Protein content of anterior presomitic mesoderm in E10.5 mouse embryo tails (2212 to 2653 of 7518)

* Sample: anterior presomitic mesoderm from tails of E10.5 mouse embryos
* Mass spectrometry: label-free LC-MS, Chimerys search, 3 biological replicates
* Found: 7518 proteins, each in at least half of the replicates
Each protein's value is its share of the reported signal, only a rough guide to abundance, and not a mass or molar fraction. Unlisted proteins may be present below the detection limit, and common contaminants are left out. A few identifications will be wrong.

* Cnot3 — 47 ppm
* Eif2b1 — 47 ppm
* Tmem214 — 47 ppm
* Mapre2 — 47 ppm
* Usp25 — 47 ppm
* Atp13a1 — 47 ppm
* Cbfb — 47 ppm
* Faf2 — 47 ppm
* Nsd1 — 47 ppm
* Tsc1 — 47 ppm
* Lsm14a — 47 ppm
* Ppp1r13b — 47 ppm
* Wtap — 47 ppm
* Ndufs5 — 46 ppm
* Atp5mk — 46 ppm
* Ints11 — 46 ppm
* Arhgap5 — 46 ppm
* Rap2c — 46 ppm
* Yars2 — 46 ppm
* Nup58 — 46 ppm
* Kpna4 — 46 ppm
* Arid1b — 46 ppm
* Map7d1 — 46 ppm
* Tma16 — 46 ppm
* Wdr33 — 46 ppm
* Brd2 — 46 ppm
* Hbb-bh0 — 46 ppm
* Tf — 46 ppm
* Srp9 — 46 ppm
* Pym1 — 46 ppm
* Lcp1 — 46 ppm
* Arfip1 — 46 ppm
* Fanci — 46 ppm
* Tubgcp3 — 46 ppm
* Nufip2 — 46 ppm
* Cd2bp2 — 46 ppm
* Gtf2f2 — 46 ppm
* Bckdha — 46 ppm
* Ctcf — 46 ppm
* Nhp2 — 46 ppm
* Gtf2f1 — 46 ppm
* Ndufa6 — 46 ppm
* Kif22 — 46 ppm
* Pdcl3 — 46 ppm
* Naxe — 46 ppm
* Nudcd3 — 46 ppm
* Ppil2 — 45 ppm
* Pqbp1 — 45 ppm
* Dck — 45 ppm
* Ankfy1 — 45 ppm
* Parva — 45 ppm
* Ca14 — 45 ppm
* Dhx8 — 45 ppm
* Wdr48 — 45 ppm
* Rexo4 — 45 ppm
* Bcat2 — 45 ppm
* Dync2h1 — 45 ppm
* Pdlim7 — 45 ppm
* Acsf2 — 45 ppm
* Abi1 — 45 ppm
* Cgnl1 — 45 ppm
* Cpsf4 — 45 ppm
* Cdc34 — 45 ppm
* Emilin1 — 45 ppm
* Exosc1 — 45 ppm
* Tbc1d17 — 45 ppm
* Dap3 — 45 ppm
* Sod2 — 45 ppm
* Fryl — 45 ppm
* Pola2 — 45 ppm
* Utp3 — 45 ppm
* Ccdc6 — 45 ppm
* Nol10 — 45 ppm
* Rab3gap1 — 45 ppm
* Kif23 — 45 ppm
* Dad1 — 45 ppm
* Ptprf — 45 ppm
* Smndc1 — 45 ppm
* Exosc5 — 44 ppm
* Sh3bp1 — 44 ppm
* Cadm1 — 44 ppm
* Acsl3 — 44 ppm
* Kdm3a — 44 ppm
* Dyrk1a — 44 ppm
* Nit1 — 44 ppm
* Rbm19 — 44 ppm
* Gm5814 — 44 ppm
* Mlh1 — 44 ppm
* Cenpe — 44 ppm
* Nudt2 — 44 ppm
* Sh3pxd2b — 44 ppm
* Abcf3 — 44 ppm
* Dcaf1 — 44 ppm
* Polr1b — 44 ppm
* Zc3hc1 — 44 ppm
* Ttr — 44 ppm
* Ythdc1 — 44 ppm
* Nol8 — 44 ppm
* Ndc80 — 44 ppm
* Itga6 — 43 ppm
* Dimt1 — 43 ppm
* Actr10 — 43 ppm
* Tarbp1 — 43 ppm
* Clpp — 43 ppm
* Anxa7 — 43 ppm
* Hmox2 — 43 ppm
* Pnpt1 — 43 ppm
* Ado — 43 ppm
* Cep170 — 43 ppm
* Mrpl37 — 43 ppm
* Polr3a — 43 ppm
* Ero1a — 43 ppm
* Rbmx — 43 ppm
* Prpf39 — 43 ppm
* Vac14 — 43 ppm
* Kdm2a — 43 ppm
* Mapk8 — 43 ppm
* Ndufs8 — 43 ppm
* Lin7c — 43 ppm
* Osbpl9 — 43 ppm
* Prkci — 43 ppm
* Dtl — 43 ppm
* Mvd — 43 ppm
* Erap1 — 43 ppm
* Urb2 — 43 ppm
* Hibadh — 43 ppm
* Znf354c — 42 ppm
* Rbm27 — 42 ppm
* Ubr2 — 42 ppm
* Rngtt — 42 ppm
* Nop10 — 42 ppm
* Poglut1 — 42 ppm
* Fnta — 42 ppm
* Lancl2 — 42 ppm
* Strip1 — 42 ppm
* Csnk1e — 42 ppm
* Ankhd1 — 42 ppm
* Trim24 — 42 ppm
* Lypla1 — 42 ppm
* Spin1 — 42 ppm
* Stx12 — 42 ppm
* Cdk9 — 42 ppm
* Spout1 — 42 ppm
* Ltn1 — 42 ppm
* Rbbp9 — 42 ppm
* Osbp — 42 ppm
* Lamp2 — 42 ppm
* Adgrl2 — 42 ppm
* Tkfc — 42 ppm
* Tbx6 — 42 ppm
* Trip10 — 42 ppm
* Dera — 41 ppm
* Mcrs1 — 41 ppm
* Ephb2 — 41 ppm
* Phf14 — 41 ppm
* Mrpl24 — 41 ppm
* Tmem43 — 41 ppm
* Ensa — 41 ppm
* Ociad1 — 41 ppm
* Msto1 — 41 ppm
* Pcbp4 — 41 ppm
* Pcnt — 41 ppm
* Nme7 — 41 ppm
* Cnot2 — 41 ppm
* Mcts1 — 41 ppm
* Hemk2 — 41 ppm
* Psmf1 — 41 ppm
* Krr1 — 41 ppm
* Vcpip1 — 41 ppm
* Rcl1 — 41 ppm
* Ublcp1 — 41 ppm
* Aldh1a2 — 41 ppm
* Cemip2 — 41 ppm
* Apoa4 — 41 ppm
* Ehd4 — 41 ppm
* Rdh11 — 41 ppm
* Aatf — 41 ppm
* Exosc2 — 41 ppm
* Hirip3 — 41 ppm
* Ccnh — 41 ppm
* Sptbn2 — 41 ppm
* Tbc1d1 — 41 ppm
* Mrpl47 — 41 ppm
* Irf2bp2 — 40 ppm
* Cox7a2 — 40 ppm
* Setd2 — 40 ppm
* H1f3 — 40 ppm
* Abcd3 — 40 ppm
* Ddx51 — 40 ppm
* Supt4h1a — 40 ppm
* Mettl16 — 40 ppm
* Jup — 40 ppm
* Cdkn2aip — 40 ppm
* Ints10 — 40 ppm
* Ndufc2 — 40 ppm
* Klc2 — 40 ppm
* Pclaf — 40 ppm
* Ext2 — 40 ppm
* Gemin4 — 40 ppm
* Ufc1 — 40 ppm
* Usp48 — 40 ppm
* Cnot10 — 40 ppm
* Skic3 — 40 ppm
* Atox1 — 40 ppm
* Atad1 — 40 ppm
* Mrpl12 — 40 ppm
* Znrd2 — 40 ppm
* Tarbp2 — 40 ppm
* Czib — 40 ppm
* Herc1 — 40 ppm
* Asf1a — 40 ppm
* Timm23 — 40 ppm
* Tcaf1 — 39 ppm
* Rnaseh2a — 39 ppm
* Orc3 — 39 ppm
* Creb1 — 39 ppm
* Gcc2 — 39 ppm
* Reps1 — 39 ppm
* Noc3l — 39 ppm
* Plcb3 — 39 ppm
* Ubqln1 — 39 ppm
* Ak4 — 39 ppm
* Camsap1 — 39 ppm
* Arl2 — 39 ppm
* Nle1 — 39 ppm
* Patz1 — 39 ppm
* Ccdc47 — 39 ppm
* Jmjd6 — 39 ppm
* Dchs1 — 39 ppm
* Lss — 39 ppm
* Dnajc11 — 39 ppm
* Exosc9 — 39 ppm
* Niban2 — 39 ppm
* Mrps30 — 39 ppm
* Pzp — 39 ppm
* Mau2 — 39 ppm
* Pik3c2a — 39 ppm
* Arl8b — 39 ppm
* Med1 — 39 ppm
* Gng5 — 38 ppm
* Ahdc1 — 38 ppm
* Uap1 — 38 ppm
* Rpap1 — 38 ppm
* Rrp1 — 38 ppm
* Pelo — 38 ppm
* Polr2i — 38 ppm
* Nxt1 — 38 ppm
* Ankle2 — 38 ppm
* Utp25 — 38 ppm
* Cdk7 — 38 ppm
* Bcl7a — 38 ppm
* Cpd — 38 ppm
* Slc4a1ap — 38 ppm
* Trps1 — 38 ppm
* Mcrip1 — 38 ppm
* Mrpl3 — 38 ppm
* Atm — 38 ppm
* Dst — 38 ppm
* Ca3 — 38 ppm
* Polr1c — 38 ppm
* Vcam1 — 38 ppm
* Ccdc50 — 38 ppm
* Emc2 — 38 ppm
* Gnpda1 — 38 ppm
* Rcbtb2 — 38 ppm
* Tdrd3 — 38 ppm
* Gmpr2 — 38 ppm
* Magi1 — 38 ppm
* Afg3l2 — 38 ppm
* Vps51 — 38 ppm
* Pgrmc2 — 38 ppm
* Pold3 — 38 ppm
* Trmt6 — 38 ppm
* Smad4 — 38 ppm
* Tbrg4 — 38 ppm
* Incenp — 37 ppm
* Tdp1 — 37 ppm
* Lsg1 — 37 ppm
* Thoc3 — 37 ppm
* Cux1 — 37 ppm
* Crlf3 — 37 ppm
* Haus6 — 37 ppm
* Yy1 — 37 ppm
* Impdh1 — 37 ppm
* Hbs1l — 37 ppm
* Rhog — 37 ppm
* Leo1 — 37 ppm
* Plpbp — 37 ppm
* Ptgfrn — 37 ppm
* Maged1 — 37 ppm
* Wdr74 — 37 ppm
* Gatd3 — 37 ppm
* Jpt1 — 37 ppm
* Sdc1 — 37 ppm
* Ddt — 37 ppm
* Cdc27 — 37 ppm
* Pik3r4 — 37 ppm
* Tia1 — 37 ppm
* Rwdd1 — 37 ppm
* Nelfa — 37 ppm
* Morc2a — 37 ppm
* Dmap1 — 37 ppm
* Ldb1 — 37 ppm
* Rsrc2 — 37 ppm
* Marchf5 — 37 ppm
* Sap130 — 37 ppm
* Pak1 — 37 ppm
* Pofut2 — 37 ppm
* Ahsa2 — 37 ppm
* Gfus — 37 ppm
* Tab1 — 37 ppm
* Golga2 — 37 ppm
* Col4a2 — 37 ppm
* Dctpp1 — 36 ppm
* Slc25a12 — 36 ppm
* Rbbp6 — 36 ppm
* Polr1e — 36 ppm
* Hspa13 — 36 ppm
* Ada — 36 ppm
* Armc6 — 36 ppm
* Acadvl — 36 ppm
* Ubr7 — 36 ppm
* Rptor — 36 ppm
* Hbq1b — 36 ppm
* Dctn4 — 36 ppm
* Tnks1bp1 — 36 ppm
* Galnt1 — 36 ppm
* Urb1 — 36 ppm
* Exoc7 — 36 ppm
* Grk2 — 36 ppm
* Tagln — 36 ppm
* Rraga — 36 ppm
* Imp3 — 36 ppm
* Q6PIU9 – Uncharacterized protein FLJ45252 homolog — 36 ppm
* Ccdc86 — 36 ppm
* Eny2 — 36 ppm
* Mkln1 — 36 ppm
* Trip6 — 36 ppm
* Setd1a — 36 ppm
* Tmem33 — 36 ppm
* Virma — 36 ppm
* Strn4 — 36 ppm
* Cbx2 — 36 ppm
* Tmem14c — 36 ppm
* Rpp30 — 36 ppm
* Ptpn1 — 36 ppm
* Fbxo22 — 36 ppm
* Lzic — 36 ppm
* Epb41l5 — 36 ppm
* Stn1 — 36 ppm
* Hypk — 36 ppm
* Qtrt2 — 36 ppm
* Phax — 36 ppm
* Naa40 — 36 ppm
* Tfg — 36 ppm
* Fbxw11 — 36 ppm
* Slc16a3 — 36 ppm
* Fth1 — 36 ppm
* Capn1 — 36 ppm
* Gipc1 — 35 ppm
* Slfn9 — 35 ppm
* Csrp1 — 35 ppm
* Ank3 — 35 ppm
* Lpcat1 — 35 ppm
* Hexim1 — 35 ppm
* Ndufb10 — 35 ppm
* Acp1 — 35 ppm
* Fis1 — 35 ppm
* Cdca8 — 35 ppm
* Slc12a2 — 35 ppm
* Parg — 35 ppm
* Ppic — 35 ppm
* Dhx38 — 35 ppm
* Cks1b — 35 ppm
* Psme3ip1 — 35 ppm
* Spc24 — 35 ppm
* Cstb — 35 ppm
* Nelfcd — 35 ppm
* Sfswap — 35 ppm
* Ccdc22 — 35 ppm
* Scpep1 — 35 ppm
* Tax1bp1 — 35 ppm
* Ca13 — 35 ppm
* Osbpl11 — 35 ppm
* Pcdh8 — 35 ppm
* Lxn — 35 ppm
* Cog1 — 35 ppm
* Mrpl45 — 35 ppm
* Creld2 — 35 ppm
* Mest — 35 ppm
* Phldb2 — 35 ppm
* Vezt — 35 ppm
* Galnt7 — 35 ppm
* Agfg1 — 35 ppm
* Shc1 — 35 ppm
* Get4 — 35 ppm
* Bag3 — 35 ppm
* Slc25a24 — 35 ppm
* Pom121 — 35 ppm
* Nosip — 35 ppm
* Pus1 — 35 ppm
* Selenbp1 — 35 ppm
* Amph — 34 ppm
* Smarcc2 — 34 ppm
* Nadk2 — 34 ppm
* Amt — 34 ppm
* Mrps7 — 34 ppm
* Ppp2r5e — 34 ppm
* Ttc4 — 34 ppm
* Thyn1 — 34 ppm
* Gpsm1 — 34 ppm
* Riox1 — 34 ppm
* Kat7 — 34 ppm
* Pcyox1l — 34 ppm
* Trappc8 — 34 ppm
* Mrps34 — 34 ppm
* Spag9 — 34 ppm
* Phip — 34 ppm
* Elmo2 — 34 ppm
* Rbm5 — 34 ppm
* Ndufs6 — 34 ppm
* Isy1 — 34 ppm
* Eri3 — 34 ppm
* Gmppb — 34 ppm
* Spta1 — 34 ppm
* Cwf19l1 — 34 ppm
* Mrpl11 — 34 ppm
* Gak — 34 ppm
* Ndufa12 — 34 ppm
* Mepce — 34 ppm
* Ipo8 — 34 ppm
* Epha2 — 34 ppm
* Mark3 — 34 ppm
* Fhl3 — 34 ppm
* Hacd3 — 34 ppm
* Lancl1 — 34 ppm
* Arhgef40 — 34 ppm
* Zfp532 — 34 ppm
* Zmat2 — 34 ppm
* Denr — 34 ppm
* Atp6v1c1 — 34 ppm
* Mrpl13 — 34 ppm